**SCO4244, Uncharacterized protein, Streptomyces coelicolor**

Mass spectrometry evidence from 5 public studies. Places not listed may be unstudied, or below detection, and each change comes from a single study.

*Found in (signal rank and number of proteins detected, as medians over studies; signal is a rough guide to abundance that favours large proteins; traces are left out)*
- cultured cells: #600 of 1800 (3 studies, 350 to 1000)

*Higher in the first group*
- strain 2H1A vs wild type — Streptomyces coelicolor colonies grown on SFM agar — 1.5-fold (n=3)
- strain 2H1I vs wild type — Streptomyces coelicolor colonies grown on SFM agar — 5.9-fold (n=3)
- strain 8H1B vs wild type — Streptomyces coelicolor colonies grown on SFM agar — 2.2-fold (n=3)
- strain 9H1A vs wild type — Streptomyces coelicolor colonies grown on SFM agar — 6.2-fold (n=3)
- strain 9H1B vs wild type — Streptomyces coelicolor colonies grown on SFM agar — 2.2-fold (n=3)

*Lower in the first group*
- wblC deletion vs wild type, both treated with tetracycline — 70S ribosome fractions from Streptomyces coelicolor A3(2) wblC deletion mutant cells vs 70S ribosome fractions from wild-type Streptomyces coelicolor A3(2) cells — 1.8-fold (n=4)
- atrA overexpression vs empty vector, both in scbA deletion strain, 27 h — Streptomyces coelicolor A3(2) scbA deletion strains grown on solid 79NG medium — 2.5-fold (n=3)